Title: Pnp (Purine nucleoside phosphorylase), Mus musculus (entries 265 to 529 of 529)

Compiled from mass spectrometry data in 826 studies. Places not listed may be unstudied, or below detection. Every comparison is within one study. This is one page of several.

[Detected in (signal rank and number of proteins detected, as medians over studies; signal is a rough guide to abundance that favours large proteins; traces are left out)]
- hippocampal slice culture  rank 870 of 1800 (1 study)
- lens  rank 1200 of 3100 (2 studies, 810 to 1500)
- dorsal root ganglion  rank 1800 of 7900 (3 studies, 1600 to 3100)
- heart left ventricle  rank 1200 of 3500 (4 studies, 790 to 1700)
- Neuro-2a cells  rank 1500 of 5200 (4 studies, 420 to 2600)
- neocortex  rank 1500 of 5100 (1 study)
- muscle  rank 1300 of 3500 (2 studies, 830 to 1700)
- cortical projection neurons  rank 800 of 1400 (1 study)
- podocytes  rank 1600 of 5500 (2 studies, 1500 to 1600)
- cecal submucosal edema  rank 970 of 2100 (1 study)
- mast cells  rank 1700 of 6600 (1 study)
- hypothalamus  rank 1500 of 5000 (8 studies, middle half 1200 to 1900)
- urine  rank 960 of 2000 (1 study)
- ventral tegmental area  rank 1200 of 3200 (1 study)
- gastrocnemius muscle  rank 1300 of 3400 (5 studies, 1100 to 1700)
- lens fiber cells  rank 1100 of 2300 (1 study)
- sublingual gland  rank 1400 of 3900 (1 study)
- B16-F10 cells  rank 1900 of 7400 (1 study)
- colon secretory progenitor cells  rank 750 of 1100 (1 study)
- prefrontal cortex  rank 1700 of 5600 (4 studies, 1700 to 2000)
- circle of Willis  rank 1400 of 4000 (1 study)
- spinal cord  rank 1300 of 3400 (4 studies, 720 to 1900)
- hippocampus  rank 1600 of 4400 (38 studies, middle half 1300 to 1900)
- brain  rank 1700 of 5300 (40 studies, middle half 1300 to 2000)
- muscle-tendon junction  rank 1400 of 3400 (1 study)
- muscle stem cells  rank 1800 of 5900 (2 studies, 1800 to 1900)
- 2-cell embryo  rank 1100 of 2200 (1 study)
- mIMCD-3 cells  rank 1700 of 5100 (2 studies, 1600 to 1800)
- cortical thymic epithelial cells  rank 1300 of 2900 (1 study)
- lung tumor-derived cells  rank 1000 of 1800 (1 study)
- testis  rank 1900 of 5900 (7 studies, 1600 to 2600)
- glomerulus  rank 1600 of 4200 (5 studies, 900 to 2700)
- frontal cortex  rank 1800 of 5400 (2 studies, 1600 to 2100)
- morula  rank 1600 of 4300 (2 studies, 1000 to 2300)
- Y1 cells  rank 1500 of 3400 (1 study)
- forebrain  rank 2200 of 7600 (1 study)
- round spermatids  rank 2000 of 6100 (2 studies, 1800 to 2200)
- renal proximal tubule cells  rank 1200 of 2000 (1 study)
- cardiomyocytes  rank 1900 of 5800 (2 studies, 860 to 3000)
- skeletal muscle  rank 1500 of 3600 (11 studies, middle half 1300 to 1600)
- aortic arch  rank 1100 of 1900 (2 studies, 1000 to 1200)
- MEF cells  rank 1900 of 5100 (1 study)
- olfactory bulb  rank 1600 of 3600 (3 studies, 480 to 2500)
- striatum  rank 2000 of 5700 (7 studies, 660 to 2700)
- primary myoblasts  rank 1900 of 5000 (2 studies, 1300 to 2500)
- 8-cell embryo  rank 1700 of 3900 (2 studies, 1100 to 2200)
- superior mesenteric artery  rank 1300 of 2400 (1 study)
- hippocampal graft (Homo sapiens with Mus musculus)  rank 2400 of 7600 (1 study)
- late 2-cell embryo  rank 2000 of 5200 (2 studies, 1500 to 2400)
- tail tendon  rank 1300 of 2300 (1 study)
- nucleus pulposus  rank 1800 of 4300 (1 study)
- medial prefrontal cortex  rank 1400 of 2400 (1 study)
- spinal cord neural stem cells  rank 2100 of 5400 (1 study)
- EpH4 cells  rank 1200 of 1800 (1 study)
- dentate gyrus  rank 1900 of 3800 (2 studies, 1800 to 1900)
- B16 cells  rank 2300 of 5600 (1 study)
- kidney medullary cells  rank 2000 of 4200 (1 study)
- dentate gyrus granule cell layer  rank 1900 of 3700 (1 study)
- mesangial cells  rank 1900 of 3500 (1 study)
- tibialis anterior muscle  rank 1800 of 3000 (1 study)
- hippocampal neurons  rank 2900 of 7300 (2 studies, 1700 to 4100)
- spermatogonia  rank 2600 of 5900 (2 studies)
- hippocampal CA pyramidal cell layer  rank 2100 of 3800 (1 study)
- oocytes and preimplantation embryos  rank 1700 of 2600 (1 study)
- late 1-cell embryo  rank 2900 of 5200 (2 studies, 2200 to 3500)
- spinal cord stem cell cultures  rank 2800 of 4900 (1 study)
- forebrain excitatory neurons  rank 2700 of 4700 (1 study)
- MII oocytes  rank 3000 of 5200 (2 studies, 2500 to 3500)
- cortical neurons  rank 3200 of 5500 (5 studies, 1100 to 4700)
- colon epithelium (Mus musculus with Citrobacter rodentium)  rank 3700 of 6300 (1 study)
- spermatocytes  rank 4000 of 7000 (1 study)

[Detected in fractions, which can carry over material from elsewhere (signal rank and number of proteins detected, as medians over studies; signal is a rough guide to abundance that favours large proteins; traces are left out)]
- spleen macrophages, culture medium  rank 11 of 280 (1 study)
- bone marrow c-Kit+ cells, culture medium  rank 35 of 1000 (1 study)
- bone marrow-derived macrophages, extracellular vesicles  rank 51 of 830 (1 study)
- bone marrow neutrophils, neutrophil extracellular traps  rank 120 of 4600 (1 study)
- MIN6 cells, culture medium  rank 64 of 1100 (1 study)
- bone marrow, cytoplasm  rank 170 of 7300 (1 study)
- bone marrow-derived macrophages, culture medium  rank 71 of 1200 (1 study)
- bone marrow neutrophils, neutrophil extracellular traps (Mus musculus with SFTS virus)  rank 160 of 4200 (1 study)
- gonadal white adipocytes, culture medium  rank 220 of 6900 (1 study)
- embryonic stem cells, nucleus  rank 240 of 4200 (1 study)
- liver, cytoplasm  rank 350 of 6600 (1 study)
- embryonic fibroblasts, cytoplasm  rank 200 of 2000 (1 study)
- embryonic fibroblasts, culture medium  rank 210 of 2300 (2 studies, 43 to 380)
- pancreatic cancer cells, culture medium  rank 240 of 2800 (1 study)
- small intestinal epithelial cells, cytosol  rank 320 of 4900 (1 study)
- brain microvessels, microvascular fragments  rank 440 of 9100 (1 study)
- primary hepatocytes, culture medium  rank 250 of 2900 (1 study)
- mesothelial cells, cytosol  rank 300 of 4200 (1 study)
- hepatocytes, culture medium  rank 170 of 1400 (1 study)
- embryonic stem cells, cytosol  rank 280 of 3300 (1 study)
- liver, post-nuclear supernatant  rank 330 of 3800 (1 study)
- fibroblasts, culture medium  rank 240 of 1900 (2 studies, 170 to 310)
- stem cells, chromatin  rank 370 of 4300 (1 study)
- cortical cultures, culture medium (Mus musculus with Human alphaherpesvirus 1)  rank 290 of 2600 (1 study)
- Renca cells, extracellular vesicles  rank 170 of 840 (1 study)
- 9091 pancreatic cancer cells, culture medium  rank 350 of 2700 (1 study)
- primary myoblasts, cytoplasm  rank 450 of 3800 (1 study)
- cortical cultures, culture medium  rank 380 of 2500 (1 study)
- 8661 pancreatic cancer cells, culture medium  rank 400 of 2600 (1 study)
- dermal microvascular endothelial cells, extracellular vesicles  rank 450 of 3300 (1 study)
- astrocytes, culture medium  rank 480 of 3400 (1 study)
- lung, nuclear extract  rank 730 of 7400 (1 study)
- hepatic stellate cells, cytosol  rank 490 of 3100 (1 study)
- brain endothelial cells, culture medium  rank 390 of 2000 (1 study)
- 3T3-J2 fibroblasts, culture medium  rank 290 of 1100 (1 study)
- reprogrammed hepatocytes, culture medium  rank 360 of 1700 (1 study)
- liver, membranes  rank 560 of 3500 (1 study)
- kidney, extracted fraction  rank 460 of 2300 (1 study)
- C2C12 cells, cytoplasm  rank 820 of 6900 (1 study)
- bone marrow, membranes  rank 980 of 8500 (1 study)
- T-cell blasts, T-cell immunological synaptosomes  rank 610 of 3300 (1 study)
- SCLC cells, extracellular vesicles  rank 520 of 2300 (1 study)
- T-cell blasts, exosomes  rank 730 of 3500 (1 study)
- hippocampus, cytosol  rank 1100 of 7800 (1 study)
- dental epithelium, nucleus  rank 590 of 2000 (1 study)
- pancreas, soluble fraction  rank 850 of 4000 (1 study)
- induced regulatory T cells, cell surface  rank 680 of 2400 (1 study)
- heart, membranes  rank 1000 of 4900 (1 study)
- retina outer nuclear layer, outer nuclear layer  rank 840 of 3200 (1 study)
- liver, nuclear extract  rank 1300 of 6500 (1 study)
- embryonic fibroblasts, membranes  rank 1000 of 3700 (1 study)
- lung, extracellular vesicles  rank 1000 of 3600 (1 study)
- cerebral cortex, cytosol  rank 1600 of 8200 (1 study)
- heart left ventricle, soluble fraction  rank 1100 of 3800 (1 study)
- brain endothelial cells, extracellular vesicles  rank 1300 of 4900 (1 study)
- kidney, nuclear extract  rank 1700 of 7200 (1 study)
- cerebral cortex, synaptosomes  rank 1800 of 8100 (1 study)
- hippocampus, synaptosomes  rank 2000 of 8100 (1 study)
- striatum, synaptosomes  rank 2000 of 7800 (1 study)
- embryonic stem cells, chromatin  rank 2300 of 7900 (1 study)
- cerebral cortex, synaptoneurosomes  rank 2600 of 8600 (1 study)

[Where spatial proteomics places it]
- cytosol  E14TG2a cells, RAW264.7 cells

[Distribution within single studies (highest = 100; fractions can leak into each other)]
- right atrium 100, left atrium 80, right ventricle 44, left ventricle 35
- glomerular endothelial cells 100, mesangial cells 33, podocytes 32
- lung 100, liver 67, spleen 61, kidney 52, down to cerebellum 31
- liver 100, kidney 62, brain 32
- spleen 100, lung 84, thymus 55, kidney 24
- blastocyst 100, morula 80, 4-cell embryo 76, 8-cell embryo 74, down to MII oocytes 31
- microglia 100, cultured microglia 83, BV-2 cells 8
- liver 100, kidney 75, brain 48
- bone marrow 100, subcutaneous white adipose tissue 90, spleen 86, gonadal adipose tissue 77, down to brain 21
- sciatic nerve 100, paw skin 99, dorsal root ganglion 35, dorsal spinal cord 34
- fractions of neural stem cells: cytosol 100, whole 45, nucleus 6
- septum 100, cerebellum 79, striatum 72, tectum 70, down to frontal cortex 41
- fractions of 4T1 cells: motile vesicles 100, large extracellular vesicles 81, 2800 g pellet 79, blebbisomes 41, down to small extracellular vesicles 35

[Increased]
- trametinib plus nintedanib (3 days) vs untreated, in secreted proteins in concentrated culture supernatant of mouse 9091 pancreatic cancer cells: 2.4× (n=3)
- trametinib plus nintedanib (7 days) vs untreated, in secreted proteins in concentrated culture supernatant of mouse 9091 pancreatic cancer cells: 1.9× (n=3)
- high-fat diet vs normal chow diet, in aorta arch of adult male Ldlr-/- mice: 1.7× (n=5)
- angiotensin II infusion vs saline, in aorta segments of adult male Apoe-/- mice: 1.5× (n=48)
- 5 days after Trypanosoma brucei brucei infection vs before infection, in control Black mice, in blood plasma of C57BL/6 (Black) mice: 2.8× (n=4)
- 5 days after Trypanosoma brucei brucei infection vs before infection, in haptoglobin-knockout mice, in blood plasma of haptoglobin-knockout mice: 4.7× (n=4)
- LPS (24 h) vs untreated, wild type, in bone marrow-derived macrophages from mice: 2.5× (n=3)
- LPS (48 h) vs untreated, wild type, in bone marrow-derived macrophages from mice: 2.6× (n=3)
- M1 polarisation vs M0, wild-type macrophages, in conditioned medium (secretome) of cultured wild-type mouse bone marrow-derived macrophages: 3.7× (n=4)
- M1 polarisation vs M0, c-Rel knockout macrophages, in conditioned medium (secretome) of cultured c-Rel knockout mouse bone marrow-derived macrophages: 2.5× (n=4)
- LPS (10 ng/ml, 24 h) vs untreated, in bone marrow-derived macrophages differentiated in vitro with M-CSF from C57BL/6J mice: 2× (n=4)
- leukemia with heterozygous mutant IL7R vs control pro/pre-B cells, in sorted CD45-intermediate B220-intermediate IgM-negative pro- and pre-B cell precursors from bone marrow of mice: 3× (n=3)
- leukemia with homozygous mutant IL7R vs control pro/pre-B cells, in sorted CD45-intermediate B220-intermediate IgM-negative pro- and pre-B cell precursors from bone marrow of mice: 3.5× (n=3)
- LPS (48 h) vs unchallenged, wild type mice, in bronchoalveolar lavage fluid of mice: 1.8×
- LPS (48 h) vs unchallenged, mannose receptor knockout mice, in bronchoalveolar lavage fluid of mice: 2×
- Igf2 GGCT motif deletion vs wild type, in C2C12 mouse myoblast cell lysates: 1.5×
- sorafenib vs DMSO, in C2C12 mouse myotubes: 1.5× (n=3)
- lysolecithin lesion at 7 dpi vs no injection, in corpus callosum of mice: 2.2× (n=4)
- lysolecithin lesion at 14 dpi vs no injection, in corpus callosum of mice: 2.4× (n=5)
- day 3 vs day 0 of reprogramming, wild-type, in mouse embryonic fibroblasts and early iPSC colonies during reprogramming with Yamanaka factors: 2.3× (n=3)
- day 3 vs day 0 of reprogramming, CYLD-deficient, in mouse embryonic fibroblasts and early iPSC colonies during reprogramming with Yamanaka factors: 1.6× (n=3)
- 24 h of epiblast-like cell induction vs untreated, in mouse embryonic stem cells (E14TG2a) differentiated towards epiblast-like cells: 3.7× (n=4)
- 48 h of epiblast-like cell induction vs untreated, in mouse embryonic stem cells (E14TG2a) differentiated towards epiblast-like cells: 2.7× (n=4)
- 72 h of epiblast-like cell induction vs untreated, in mouse embryonic stem cells (E14TG2a) differentiated towards epiblast-like cells: 1.9× (n=4)
- serum/LIF steady state vs 2iL ground state, in mouse E14Tg2a embryonic stem cells: 3.7× (n=3)
- epiblast-like stem cells (72 h) vs 2iL ground state, in mouse E14Tg2a embryonic stem cells: 4.5× (n=3)
- 2iL to serum/LIF for 1 day vs 2iL, in mouse E14Tg2a embryonic stem cells: 7.7× (n=3)
- 2iL to serum/LIF for 3 days vs 2iL, in mouse E14Tg2a embryonic stem cells: 6.2× (n=3); this study has 3 more such comparisons
- COX10 knockout vs wild type, in gastrocnemius muscle of adult male mice: 1.8× (n=3)
- day 4 neutrophils vs day 0 progenitors, control cells, in neutrophils differentiated from mouse Hoxb8 cells for 4 days vs mouse Hoxb8 cell-derived progenitors, before differentiation: 5.6× (n=3)
- LPS (24 h) vs untreated, in wild type cells, in immortalized adult-derived mouse microglial (IMG) cells: 2.1× (n=3)
- LPS (24 h) vs untreated, in Kdm5b knockout cells, in immortalized adult-derived mouse microglial (IMG) cells: 1.6× (n=3)
- Pam3CSK4 priming then transfected Kdo2-lipid A vs untreated, in immortalized bone-marrow-derived macrophages from mice: 1.7× (n=3)
- differentiated enterocyte-like state (Wnt inhibition with IWP-2) vs crypt-like state (Wnt stimulation with CHIR99021), in mini-gut organoids grown from mouse Lgr5+ intestinal stem cells in Matrigel: 2× (n=3)
- differentiated (Wnt inhibition, IWP-2) vs crypt-like (Wnt stimulation, CHIR99021), in mini-gut organoids grown in Matrigel from mouse Lgr5+ intestinal stem cells: 1.9× (n=3)
- 4-OHT-induced Cdk8 deletion (Cdk8/19 knockout) vs ethanol vehicle, in small intestinal organoids from VillinCreER T2 Cdk8 flox/flox Cdk19 knockout mice: 1.6× (n=3)
- 4 weeks vs 1 week of age, in kidney of C57BL/6J mice: 1.7× (n=10)
- late 2-cell embryo vs late 1-cell embryo, in mouse oocytes and preimplantation embryos: 2× (n=3)
- high-fat diet, L-NAME and chronic hypoxia vs standard chow diet, in left ventricle of adult mice: 1.5× (n=5)
- 450 mOsm/l medium vs 350 mOsm/l control, both at 37 °C, in quiescent primary lung fibroblasts from mice, grown to confluence in culture: 1.5× (n=2)
- Neisseria OMVs (50 µg/mL, 24 h) vs PBS, in mouse macrophages in culture: 3.1× (n=3)
- LPS (100 ng/ml, 24 h) vs untrained, in macrophages differentiated in culture from mouse Hoxb8 progenitors with M-CSF: 3.4× (n=4)
- poly(I:C) (10 µg/ml, 24 h) vs untrained, in macrophages differentiated in culture from mouse Hoxb8 progenitors with M-CSF: 4× (n=4)
- IgE, IL-4 and IL-33 vs untreated, in cultured primary mouse mast cells: 1.6× (n=4)
- lean-mouse adipocyte EVs (ultracentrifugation) vs vehicle, in SILAC heavy-labelled mouse MIN6 insulinoma cells: 1.5× (n=4)
- obese-mouse adipocyte EVs (ultracentrifugation) vs vehicle, in SILAC heavy-labelled mouse MIN6 insulinoma cells: 1.6× (n=4)
- monocytic MDSC vs TAM, in purified monocytic myeloid-derived suppressor cells differentiated ex vivo from bone marrow of C57BL/6 mice vs ex vivo differentiated bone marrow-derived myeloid cells of C57BL/6 mice cultured in B16F0-MCSF conditioned medium: 2.5× (n=3)
- E17 vs E15.5, in polysome fraction from neocortex of CD-1 mice: quantified only in E17 (n=3)
- beta-cell Vps41 knockout vs floxed control, in pancreatic islets of female mice: 1.7× (n=3)
- beta-cell Atg7 knockout vs littermate control, in islets of Langerhans from young adult mice: 1.3× (n=3)
- IFN-γ and LPS (24 h) vs untreated, in mouse RAW264.7 macrophage cell line: 4.3× (n=3, technical repeats)
- LPS vs untreated, in ROSA control knockout cells, in RAW264.7-Dox-Cas9 mouse macrophage cells with Cas9 induced by doxycycline: 2.2× (n=3)
- LPS (24 h) vs untreated, in mouse RAW 264.7 macrophage cells: 2× (n=3)
- LPS (24 h) vs untreated, in serum-free culture medium (secretome) of mouse RAW 264.7 macrophage cells: 28× (n=3)
- Pkp2 conditional knockout vs control, in right ventricle of mice: 1.6× (n=5)
- high-fat diet, L-NAME and chronic hypoxia vs standard chow diet, in right ventricle of adult mice: 1.7× (n=4)
- early pachytene vs zygotene spermatocytes, in sorted male germ cells from mouse testis: 3× (n=3)
- corneal abrasion (18 h) vs basal, in Pax6+/- mutant mice, in tears of adult male mice: 1.9× (n=5)
- human aromatase overexpression (AROM+) vs wild type, in testis of 11-month-old male mice: 2.9× (n=3)

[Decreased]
- low-quality vs standard-quality feeder layer, medium at 6 h, in conditioned medium of lethally irradiated mouse 3T3-J2 fibroblast feeder cells: 3.6× (n=3)
- low-quality vs standard-quality feeder layer, medium at 16 h, in conditioned medium of lethally irradiated mouse 3T3-J2 fibroblast feeder cells: 3.1× (n=3)
- LPS + IL-4 stimulation vs naive, in primary B cells from mouse lymph nodes, activated in culture: 1.9× (n=3)
- activated vs naive, in primary B cells from mouse lymph nodes: 1.9× (n=3)
- LPS and IL-4 (24 h) vs naive, in CD19+ B cells sorted from lymph nodes of adult C57BL/6 mice: 1.8× (n=3)
- anti-CD40 (40 h) vs naive, in B cells purified from lymph nodes of adult C57BL/6 mice: 1.5× (n=3)
- anti-CD40 + IL-4 (40 h) vs naive, in B cells purified from lymph nodes of adult C57BL/6 mice: 2.2× (n=3)
- anti-IgM (40 h) vs naive, in B cells purified from lymph nodes of adult C57BL/6 mice: 1.8× (n=3)
- anti-IgM + anti-CD40 (40 h) vs naive, in B cells purified from lymph nodes of adult C57BL/6 mice: 1.9× (n=3); this study has 2 more such comparisons
- mTOR inhibitor (5 days) vs normal E4.5, in single pre-implantation mouse embryos: 1.6× (n=4)
- adenine-induced chronic kidney disease vs control diet, both vehicle-treated, in blood serum of adult male C57BL/6JCrl mice: 1.7× (n=5)
- Emc3 knockout vs floxed control, in brown adipose tissue of mice: 2.8× (n=3)
- CD3/CD28 activation for 24 h vs non-stimulated, empty vector, in primary CD4+ T cells from mice transduced with an empty vector: 1.5× (n=4)
- neonatal vs normal-hearing adult, in cochleae of male BALB/c mice vs cochleae of adult male BALB/c mice: 2.7× (n=3)
- wild-type C. rodentium-attached cells (6 dpi) vs uninfected, in EpCAM+ colonic epithelial cells sorted from distal colon of C57BL/6 mice: 3.3× (n=3)
- CRM12 C. rodentium-attached cells (6 dpi) vs uninfected, in EpCAM+ colonic epithelial cells sorted from distal colon of C57BL/6 mice: 3× (n=3)
- C. rodentium-attached vs non-attached cells, wild-type infection at 6 dpi, in EpCAM+ colonic epithelial cells sorted from distal colon of C57BL/6 mice: 1.6× (n=3)
- C. rodentium-attached vs non-attached cells, CRM12 infection at 6 dpi, in EpCAM+ colonic epithelial cells sorted from distal colon of C57BL/6 mice: 1.5× (n=3)
- CYLD-deficient vs wild-type, day 3 of reprogramming, in mouse embryonic fibroblasts and early iPSC colonies during reprogramming with Yamanaka factors: 2.2× (n=3)
- CYLD-deficient vs wild-type, day 4 of reprogramming, in mouse embryonic fibroblasts and early iPSC colonies during reprogramming with Yamanaka factors: 3.2× (n=3)
- Dmxl1 and Dmxl2 double knockout vs control sgRNA, in conditioned Opti-MEM medium (secretome) of doxycycline-induced Cas9 mouse embryonic fibroblasts: 2.2× (n=5)
- NOD vs B6 strain background, in mouse embryonic stem cell lines cultured in 2i medium without feeders: 1.3× (n=9)
- 2i + LIF medium vs serum + LIF medium, in 46C mouse embryonic stem cells: 3.3× (n=2)
- 8 weeks high-fat diet vs 8 weeks regular chow, in epididymal visceral white adipose tissue of mice: 2.4× (n=5)
- 4 weeks high-fat diet then 4 weeks chow vs 8 weeks regular chow, in epididymal visceral white adipose tissue of mice: 2.1× (n=5)
- wild-type Citrobacter rodentium infection vs uninfected, in intestinal epithelial cells isolated from the colon of mice: 1.4× (n=2)
- advanced NASH (fibrotic) vs normal, in liver of mice: 1.7× (n=8)
- liver-specific Lonp1 knockout vs wild type, in liver of mice: 1.6× (n=3)
- Lrrc58 knockdown vs scramble shRNA, in liver of adult male C57BL/6J mice: 1.5× (n=7)
- APP NL-G-F knock-in vs wild type, 6 months old, in CD11b-positive microglia isolated from cerebrum of mice: 1.7× (n=3)
- APP NL-G-F knock-in vs wild type, 12 months old, in CD11b-positive microglia isolated from cerebrum of mice: 3.1× (n=3)

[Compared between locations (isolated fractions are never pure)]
- MoVes vs small EVs, in extracellular vesicles from mouse 4T1 breast cancer cells: 3.1× higher (n=3)
- isolated brain endothelial cells vs full brain tissue, in Mus musculus: 4.6× higher (n=4)
- cerebellum vs frontal cortex, in Mus musculus: 1.9× higher (n=8)
- GFP-positive interneurons vs GFP-negative cells, both from sham mice, in Mus musculus: 15× lower (n=6)
- GFP-positive interneurons vs GFP-negative cells, both sham, in Mus musculus: 12× lower (n=6)
- BFP-positive vs reporter-negative cells, in FACS-sorted cells from mouse embryonic stem cell-derived gastruloids: 1.6× higher (n=3)
- kidney vs brain, in Mus musculus: 1.9× higher (n=2)
- kidney vs brain, in Mus musculus: 1.6× higher (n=2)
- kidney vs liver, ZT7, in Mus musculus nuclear extract: 1.6× higher (n=3)
- left atrium vs left ventricle, in heart tissue of mice: 2.3× higher (n=3)
- liver vs brain, in Mus musculus: 3.1× higher (n=2)
- liver vs brain, in Mus musculus: 2.1× higher (n=2)
- lung vs kidney, in Mus musculus: 3.1× higher (n=3)
- lung vs liver, ZT7, in Mus musculus nuclear extract: 5.6× higher (n=3)
- mesangial cells vs endothelial cells, in Mus musculus: 3× lower (n=5)
- nucleus vs whole cell input, in mouse neural stem cells: 7.7× lower (n=4)
- nucleus vs cytosol, in mouse neural stem cells: 17× lower (n=4)
- sorted mast cells vs total peritoneal exudate cells, in Mus musculus: 2.3× lower (n=6)
- pDC vs cDC1, in Mus musculus: 1.6× lower (n=4)
- pDC vs cDC2, in Mus musculus: 1.5× lower (n=4)
- podocytes vs endothelial cells, in Mus musculus: 2.4× lower (n=5)
- right atrium vs right ventricle, in heart tissue of mice: 2.3× higher (n=3)
- exosomes vs parental cell lysate, in Mus musculus T-cell blasts: 11× lower (n=3)
- exosomes vs parental cell lysate, in Mus musculus T-cell blasts: 1.5× higher (n=3)
- CD8+ vs CD4+ T-cell blast lysate, in Mus musculus T-cell blasts: 2.1× lower (n=3)
- tendon vs central muscle, in soleus muscle of mice, dissected into parts: 3.5× higher (n=4)
- tendon vs muscle-tendon junction, in soleus muscle of mice, dissected into parts: 3.9× higher (n=4)
- thymus vs spleen, in Mus musculus: 1.9× lower (n=3)

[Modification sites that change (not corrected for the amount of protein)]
- K95 ubiquitylation (GlyGly on lysine) (P23492): MuRF1 overexpression vs empty vector control, in tibialis anterior muscle of adult C57BL/6 mice electroporated with plasmid: 2.3× higher (n=4)